Epoxide hydrolase 4 (Ephx4), Mus musculus

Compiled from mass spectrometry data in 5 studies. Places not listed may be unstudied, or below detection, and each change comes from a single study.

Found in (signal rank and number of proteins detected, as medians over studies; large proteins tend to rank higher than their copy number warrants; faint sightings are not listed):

MIN6 cells: no. 3900 of 8300 (1 study)
cerebral cortex: no. 4300 of 7100 (2 studies, 4200 to 4400)
striatum: no. 5400 of 8800 (1 study)
brain: no. 6600 of 9900 (1 study)